**ATP-dependent RNA helicase DDX50 (Ddx50), Mus musculus**

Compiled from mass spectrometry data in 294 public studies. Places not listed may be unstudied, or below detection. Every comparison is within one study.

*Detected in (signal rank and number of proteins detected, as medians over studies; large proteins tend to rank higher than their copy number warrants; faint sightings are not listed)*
MIN6 cells | rank 1100 of 8300 (1 study)
Hepa 1-6 cells | rank 1200 of 7800 (1 study)
spermatogonia | rank 1100 of 5900 (2 studies, 850 to 1400)
neuroblastoma tumor | rank 1400 of 8200 (2 studies, 530 to 2200)
NSC-34 cells | rank 1300 of 6300 (1 study)
embryo head | rank 1500 of 7400 (1 study)
Neuro-2a cells | rank 1400 of 6900 (3 studies, 1300 to 2000)
MEF cells | rank 1300 of 5100 (1 study)
lung adenocarcinoma cells | rank 1400 of 5500 (1 study)
fibroblasts | rank 1500 of 6400 (2 studies, 1200 to 1800)
retinal progenitor cells | rank 1400 of 4700 (1 study)
spermatocytes | rank 1800 of 7000 (1 study)
blood progenitor cells | rank 2000 of 8300 (1 study)
head | rank 1700 of 5800 (1 study)
spinal cord neural stem cells | rank 1600 of 5400 (1 study)
primary neurons | rank 2100 of 9200 (1 study)
lung fibroblasts | rank 1900 of 7100 (1 study)
cortical neurons (Mus musculus with West Nile virus) | rank 1600 of 4800 (1 study)
B16-F10 cells | rank 2000 of 7400 (1 study)
anterior presomitic mesoderm | rank 2100 of 7500 (1 study)
MH22a cells | rank 1900 of 6300 (1 study)
mIMCD-3 cells | rank 1700 of 5100 (2 studies, 1600 to 1900)
glomeruli | rank 2400 of 9700 (1 study)
embryo | rank 1900 of 5700 (1 study)
primary myoblasts | rank 1800 of 5000 (2 studies, 1700 to 1900)
neocortex | rank 1800 of 5100 (1 study)
neural stem cells | rank 2100 of 6500 (2 studies)
somites | rank 2300 of 7500 (1 study)
ML-1 cells | rank 2300 of 7000 (1 study)
activated B cells | rank 2400 of 7800 (2 studies, 2200 to 2600)
intestinal crypts | rank 1700 of 3800 (2 studies, 790 to 2600)
LLC cells | rank 2100 of 5500 (1 study)
gastruloids | rank 2000 of 5000 (1 study)
intestinal epithelial cells | rank 2400 of 7300 (1 study)
cardiac outflow tract | rank 2300 of 6200 (1 study)
pancreatic cancer cells | rank 2400 of 7100 (1 study)
glomerulus | rank 2400 of 6300 (3 studies, 2000 to 2600)
colon epithelial cells | rank 2400 of 6800 (3 studies, 2200 to 4200)
posterior presomitic mesoderm | rank 2500 of 7400 (1 study)
pluripotent stem cells | rank 2500 of 7000 (1 study)
T cells | rank 2400 of 6100 (3 studies, 880 to 3300)
ovary | rank 2500 of 6900 (2 studies, 1600 to 3500)
CLU177 cells | rank 2000 of 4100 (1 study)
CD8+ T cells | rank 2600 of 6800 (9 studies, middle half 2200 to 3100)
C2C12 myotubes | rank 2300 of 5400 (2 studies, 2100 to 2500)
thoracic aorta | rank 2800 of 7900 (1 study)
pericytes | rank 2200 of 5000 (1 study)
embryonic fibroblasts | rank 2500 of 6400 (18 studies, middle half 2200 to 2800)
GT1-7 cells | rank 2100 of 4200 (1 study)
colon epithelium (Mus musculus with Citrobacter rodentium) | rank 2500 of 6300 (1 study)
pancreatic epithelial cells | rank 2400 of 5400 (1 study)
T-cell blasts | rank 2100 of 4100 (1 study)
CGR8 cells | rank 2500 of 6000 (1 study)
embryonic stem cells | rank 2400 of 5100 (22 studies, middle half 2000 to 2600)
E0771 cells | rank 2600 of 6000 (1 study)
tenocytes | rank 2600 of 6200 (1 study)
kidney glomerulus | rank 3200 of 8800 (1 study)
cortical astrocytes | rank 2700 of 6500 (1 study)
skin fibroblasts | rank 2500 of 5400 (1 study)
microglia | rank 2900 of 7200 (2 studies, 2600 to 3200)
cortical neurons | rank 2600 of 5800 (6 studies, 1700 to 4500)
B cells | rank 2700 of 6000 (3 studies, 2200 to 3300)
muscle stem cells | rank 2700 of 5900 (2 studies, 2600 to 2700)
spleen B cells | rank 2700 of 5900 (2 studies, 2400 to 3000)
bone marrow inflammatory monocytes | rank 2900 of 6700 (1 study)
forepaw | rank 2100 of 3500 (1 study)
lymph node T cells | rank 2900 of 7000 (1 study)
cancer-associated fibroblasts | rank 2600 of 5500 (1 study)
pancreatic islets | rank 3000 of 7200 (4 studies, 2500 to 3900)
iKras PDAC cells | rank 2600 of 5100 (1 study)
Y1 cells | rank 2100 of 3400 (1 study)
liver endothelial cells | rank 2300 of 4100 (1 study)
activated CD4+ T cells | rank 2400 of 4600 (2 studies, 2400 to 2500)
forebrain | rank 3100 of 7600 (1 study)
Pfa1 cells | rank 2300 of 4100 (1 study)
induced regulatory T cells | rank 2200 of 3800 (1 study)
cortical thymic epithelial cells | rank 2000 of 2900 (1 study)
cytotoxic T cells | rank 3000 of 6600 (5 studies, 2400 to 3600)
C2C12 cells | rank 2900 of 6100 (2 studies, 2600 to 3100)
spinal cord stem cell cultures | rank 2600 of 4900 (1 study)
NIH-3T3 cells | rank 2800 of 5700 (5 studies, 1900 to 2900)
B16 cells | rank 2800 of 5600 (1 study)
cerebral cortex | rank 2700 of 5400 (4 studies, 700 to 4100)
round spermatids | rank 3100 of 7000 (1 study)
nucleus accumbens | rank 2800 of 5400 (1 study)
γδT17 cells | rank 2900 of 6100 (1 study)
thymus | rank 3400 of 7900 (2 studies, 2300 to 4400)
N9 microglia | rank 3000 of 6300 (1 study)
Th2 cells | rank 3300 of 7200 (2 studies, 3100 to 3400)
LM3 cells | rank 2900 of 5800 (1 study)
forearm bone | rank 3100 of 6400 (1 study)
hippocampal CA pyramidal cell layer | rank 2400 of 3800 (1 study)
lung tumor | rank 2800 of 5000 (2 studies, 2300 to 3200)
preMegE bone marrow progenitors | rank 2600 of 4200 (1 study)
CD4+ T cells | rank 3300 of 7100 (5 studies, 2700 to 3800)
cerebellum | rank 3300 of 6700 (4 studies, 2500 to 4800)
naive CD8+ T cells | rank 2700 of 4700 (2 studies, 2200 to 3200)
kidney medullary cells | rank 2600 of 4200 (1 study)
heart | rank 2800 of 4800 (5 studies, 2200 to 4700)
neural retina | rank 3100 of 6200 (2 studies, 2900 to 3400)
mesangial cells | rank 2400 of 3500 (1 study)
striatum | rank 3500 of 7700 (2 studies, 3400 to 3600)
preCFU-E bone marrow progenitors | rank 2700 of 4400 (1 study)
femur | rank 3200 of 6200 (1 study)
Ba/F3 cells | rank 3000 of 5700 (1 study)
natural killer cells | rank 2800 of 4600 (1 study)
pelvis | rank 3200 of 6100 (1 study)
bone marrow pro/pre-B cells | rank 2600 of 4200 (1 study)
NCU10K cells | rank 2500 of 3600 (1 study)
calvarial osteoblasts | rank 2900 of 4800 (1 study)
brain endothelial cells | rank 3600 of 7200 (1 study)
podocytes | rank 3200 of 5500 (2 studies, 2200 to 4100)
bEnd.3 cells | rank 3200 of 5600 (1 study)
MutuDC cells | rank 3500 of 6400 (1 study)
forebrain excitatory neurons | rank 3000 of 4700 (1 study)
glomerular endothelial cells | rank 2800 of 4000 (1 study)
heart left ventricle | rank 3100 of 5000 (1 study)
marginal zone B cells | rank 3100 of 4900 (1 study)
splenic marginal zone B cells | rank 3100 of 4900 (1 study)
lineage-negative bone marrow cells | rank 2800 of 4000 (1 study)
RAW264.7 cells | rank 3300 of 5700 (2 studies, 2900 to 3800)
kidney | rank 3900 of 7500 (4 studies, 1600 to 4600)
mini-oocytes | rank 3500 of 6000 (1 study)
embryonic cerebral cortex | rank 3600 of 6200 (2 studies, 3100 to 4000)
spinal cord macrophages | rank 4200 of 8400 (1 study)
lung | rank 4100 of 8200 (6 studies, 2500 to 4800)
J774A.1 cells | rank 3500 of 5900 (1 study)
large intestine | rank 4000 of 7300 (1 study)
small cell lung cancer cells | rank 3500 of 5700 (1 study)
colon (Mus musculus with Citrobacter rodentium) | rank 3300 of 4700 (1 study)
BV-2 cells | rank 4000 of 7100 (2 studies, 3800 to 4200)
liver | rank 3900 of 6500 (17 studies, middle half 3100 to 4100)
hepatocytes | rank 4100 of 7100 (2 studies, 3800 to 4300)
pancreas | rank 4300 of 7900 (1 study)
hepatoma cells | rank 4500 of 8600 (1 study)
hippocampal neurons | rank 4200 of 7300 (2 studies, 4000 to 4300)
Th17 cells | rank 3800 of 6000 (1 study)
brain | rank 4200 of 7200 (10 studies, middle half 3700 to 4600)
thalamus | rank 4600 of 8800 (1 study)
hippocampus | rank 4300 of 7700 (3 studies, 3500 to 4600)
brown adipose tissue | rank 4100 of 6600 (2 studies, 3500 to 4700)
immortalized bone marrow-derived macrophages | rank 4000 of 6300 (1 study)
bone marrow-derived macrophages | rank 4600 of 8000 (2 studies, 4200 to 4900)
dorsal root ganglion | rank 4500 of 7900 (3 studies, 3600 to 4700)
bone marrow | rank 4500 of 7600 (2 studies, 3900 to 5000)
stomach | rank 4500 of 7700 (3 studies, 3900 to 4600)
hematopoietic progenitor cells | rank 4300 of 6600 (1 study)
IMG microglial cells | rank 4700 of 7700 (2 studies, 4400 to 4900)
proximal colon | rank 4100 of 5900 (1 study)
visceral adipose tissue | rank 5100 of 8700 (1 study)
gonadal adipose tissue | rank 4400 of 6400 (1 study)
colon | rank 5400 of 9400 (2 studies, 4600 to 6100)
subcutaneous adipose tissue | rank 5200 of 8700 (1 study)
spleen | rank 5100 of 8100 (7 studies, 4000 to 5700)
testis | rank 5400 of 8400 (3 studies, 3200 to 5500)

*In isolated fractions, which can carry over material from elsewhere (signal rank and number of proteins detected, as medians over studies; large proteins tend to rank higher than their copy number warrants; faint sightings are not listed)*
forebrain excitatory neurons, nucleus | rank 260 of 2100 (1 study)
brain, pericentric heterochromatin | rank 420 of 2800 (1 study)
liver, pericentric heterochromatin | rank 400 of 2100 (1 study)
C2C12 cells, nucleus | rank 680 of 5800 (1 study)
early differentiated embryonic stem cells, chromatin | rank 580 of 4200 (1 study)
leptotene/zygotene spermatocytes, chromatin | rank 370 of 1700 (1 study)
pluripotent stem cells, chromatin | rank 700 of 5600 (1 study)
embryonic stem cells, chromatin | rank 660 of 3500 (5 studies, 550 to 710)
embryonic stem cells, nucleus | rank 890 of 4900 (2 studies, 570 to 1200)
epiblast stem cells, chromatin | rank 980 of 4000 (1 study)
embryonic stem cells, nuclear extract | rank 1000 of 3800 (1 study)

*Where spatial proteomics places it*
nucleolus | kidney, liver
nucleus, non-chromatin | E14TG2a cells

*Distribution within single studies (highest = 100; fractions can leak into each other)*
microglia 100, BV-2 cells 51, cultured microglia 7
fractions of neural stem cells: nucleus 100, whole 38, cytosol 31

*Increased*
naive CD4 T cells from mouse lymph nodes, FACS sorted and activated for 20 h on plate-bound anti-CD3 and anti-CD28 | Cmtr1 conditional knockout vs control | 1.4× (n=4)
primary B cells from mouse lymph nodes, activated in culture | LPS + IL-4 stimulation vs naive | 2.5× (n=3)
primary B cells from mouse lymph nodes | activated vs naive | 3.2× (n=3)
CD19+ B cells sorted from lymph nodes of adult C57BL/6 mice | LPS and IL-4 (24 h) vs naive | 1.7× (n=3)
B cells purified from lymph nodes of adult C57BL/6 mice | anti-CD40 + IL-4 (40 h) vs naive | 1.9× (n=3)
B cells purified from lymph nodes of adult C57BL/6 mice | anti-IgM (40 h) vs naive | 1.8× (n=3)
B cells purified from lymph nodes of adult C57BL/6 mice | anti-IgM + anti-CD40 (40 h) vs naive | 1.8× (n=3)
B cells purified from lymph nodes of adult C57BL/6 mice | anti-IgM + anti-CD40 + IL-4 (40 h) vs naive | 1.8× (n=3)
B cells purified from lymph nodes of adult C57BL/6 mice | anti-IgM + IL-4 (40 h) vs naive | 1.8× (n=3)
C2C12 mouse myoblast cells | Zbed6 knockout vs wild type | 1.8×
EpCAM+ colonic epithelial cells sorted from distal colon of C57BL/6 mice | CRM12 C. rodentium-attached cells (6 dpi) vs uninfected | 1.4× (n=3)
cultured mouse cells with wild-type ZNG1 | Beng50 vs untreated, wild-type cells | quantified only in WT Beng50 (n=4)
immortalized bone-marrow-derived macrophages from mice | Pam3CSK4 priming then transfected lipid IVa vs untreated | 19× (n=3)
immortalized mouse macrophages (wild type) | LPS (6 h) vs untreated | 2.4× (n=3)
immortalized mouse macrophages (wild type) | LPS (24 h) vs untreated | 2.2× (n=3)

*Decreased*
cytoplasmic fraction of bone marrow cells from INR leukemic mice co-cultured with bone marrow endothelial cells | Compound 27 Elovl1 inhibitor (5 days) vs vehicle | 1.6× (n=3)
mouse embryonic stem cells (E14TG2a) differentiated towards epiblast-like cells | 72 h of epiblast-like cell induction vs untreated | 2.1× (n=4)
epiblast-like cells differentiated for 48 h from mouse J1 embryonic stem cells vs naive mouse J1 embryonic stem cells cultured in 2i/LIF | epiblast-like cells (48 h differentiation) vs naive embryonic stem cells, both wild type | 1.7× (n=3)
mouse embryonic stem cell-derived gastruloids | 48 h vs 0 h | 2× (n=3)
mouse embryonic stem cell-derived gastruloids | 72 h vs 0 h | 1.6× (n=3)
mouse embryonic stem cell-derived gastruloids | 96 h vs 0 h | 1.6× (n=3)
neutrophils differentiated from mouse Hoxb8 cells for 4 days vs mouse Hoxb8 cell-derived progenitors, before differentiation | day 4 neutrophils vs day 0 progenitors, control cells | 1.5× (n=3)
mini-gut organoids grown from mouse Lgr5+ intestinal stem cells in Matrigel | differentiated enterocyte-like state (Wnt inhibition with IWP-2) vs crypt-like state (Wnt stimulation with CHIR99021) | 3.5× (n=3)
mini-gut organoids grown in Matrigel from mouse Lgr5+ intestinal stem cells | differentiated (Wnt inhibition, IWP-2) vs crypt-like (Wnt stimulation, CHIR99021) | 3.7× (n=3)
kidney of C57BL/6J mice | 4 weeks vs 1 week of age | 1.7× (n=10)
quiescent primary lung fibroblasts from mice, grown to confluence in culture | 450 mOsm/l medium vs 350 mOsm/l control, both at 37 °C | 1.3× (n=2)
quiescent primary lung fibroblasts from mice, grown to confluence in culture | 32 °C vs 37 °C, both in 350 mOsm/l medium | 1.5× (n=2)
cultured primary mouse mast cells | IgE and IL-4 vs untreated | 1.8× (n=4)
cultured primary mouse mast cells | IgE, IL-4 and IL-33 vs untreated | 1.7× (n=4)
pancreatic islets of female mice | beta-cell Vps41 knockout vs floxed control | 1.8× (n=3)
back skin of adult mice | imiquimod with vehicle gel vs vehicle gel only | 1.7× (n=6)
subcutaneous white adipose tissue of male C57BL/6J mice | cold (5 °C) vs thermoneutral (30 °C), 3 weeks | 1.6× (n=5)

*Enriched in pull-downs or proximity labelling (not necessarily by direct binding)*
affinity pull-downs from cultured mouse cells | FUS pull-down vs control pull-down | 5.4× (n=4)
anti-FLAG pull-downs from Eif4a2-knockout mouse embryonic stem cells | FLAG-Eif4a2 isoform 1 pull-down vs empty FLAG vector | quantified only in Eif4a2 iso1 (n=3)
EU-RNA click-chemistry pull-downs from mouse embryonic stem cells | EU-labelled vs no-EU control, 0 h of NANOG degradation | quantified only in EU 0 h (n=3)
EU-RNA click-chemistry pull-downs from mouse embryonic stem cells | EU-labelled vs no-EU control, 2 h of NANOG degradation | quantified only in EU 2 h (n=3)
EU-RNA click-chemistry pull-downs from mouse embryonic stem cells | EU-labelled vs no-EU control, 6 h of NANOG degradation | 7.1× (n=3)
ChIP pull-downs of crosslinked chromatin from mouse liver | TRF2 ChIP vs IgG ChIP | quantified only in TRF2 ChIP (n=4)
RIME antibody pull-downs from mouse Neuro-2a cells | anti-ARGLU1 pull-down vs IgG, both vehicle-treated | quantified only in ARGLU1 vehicle (n=2)
streptavidin pull-downs of biotinylated proteins from S-phase synchronized mouse NIH3T3 cells | POLE3-TurboID pull-down vs control | quantified only in POLE3 (n=2)

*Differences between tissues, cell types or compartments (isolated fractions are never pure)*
Mus musculus | brain capillary fraction vs whole brain lysate | 2.4× higher (n=4)
Mus musculus | villi vs crypts, both pair-fed | 2× lower (n=7)
Mus musculus nuclear extract | kidney vs liver, ZT4 | 1.6× lower (n=3)
mouse neural stem cells | nucleus vs whole cell input | 2.6× higher (n=4)
mouse neural stem cells | nucleus vs cytosol | 3.1× higher (n=4)
Mus musculus | pDC vs cDC2 | 1.6× lower (n=4)
Mus musculus | podocytes vs endothelial cells | 1.6× higher (n=5)
Mus musculus T-cell blasts | exosomes vs parental cell lysate | 3.1× lower (n=3)

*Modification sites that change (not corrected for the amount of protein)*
S112 phosphorylation (Q99MJ9): cortex of 4-6 week-old mice | TrkC D240A;D242A knock-in vs wild type | 1.6× lower (n=4)
S112 phosphorylation (Q99MJ9): hippocampus of adult male C57BL/6N mice | pilocarpine-induced status epilepticus vs mock treatment, both 4 h after, diazepam given to both | 4.3× higher (n=4)
S39 phosphorylation (Q99MJ9): hippocampus of adult male C57BL/6N mice | pilocarpine-induced status epilepticus vs mock treatment, both 4 h after, diazepam given to both | 1.7× higher (n=4)
S39 phosphorylation (Q99MJ9): mouse NMuMG mammary epithelial cells stably expressing the indicated construct | Fgfr2 lacking exon 18 overexpression vs GFP | 2.4× higher (n=4)
S39 phosphorylation (Q99MJ9): mouse NMuMG mammary epithelial cells stably expressing the indicated construct | Fgfr2 lacking exon 18 vs full-length Fgfr2 | 2× higher (n=4)
S41 phosphorylation (Q99MJ9): cortex of 4-6 week-old mice | TrkC D240A;D242A knock-in vs wild type | 1.4× lower (n=4)
S81 phosphorylation (Q99MJ9): mouse Ba/F3 pro-B cells expressing JAK2 V617F | Ybx1 shRNA knockdown vs non-targeting shRNA | 1.7× higher (n=4)
S85 phosphorylation (Q99MJ9): ULK1/ULK2 double knockout mouse embryonic fibroblasts | HBSS starvation (1 h) vs fed DMEM, in ULK1-re-expressing cells | 2× lower (n=5)
S85 phosphorylation (Q99MJ9): quiescent primary lung fibroblasts from mice, grown to confluence in culture | 32 °C vs 37 °C, both in 350 mOsm/l medium | 1.4× lower (n=2)
S85 phosphorylation (Q99MJ9): mouse NIH3T3 cell clones stably expressing human Erk1 | day 3 vs day 1 after plating, wild-type Erk1 | 4× lower (n=3)
S85 phosphorylation (Q99MJ9): mouse NIH3T3 cell clones stably expressing human Erk1 | day 3 vs day 1 after plating, Erk1 R84H | 1.7× lower (n=3)
S85 phosphorylation (Q99MJ9): mouse NIH3T3 cell clones stably expressing human Erk1 | day 3 vs day 1 after plating, Erk1 R84S | 2× lower (n=3)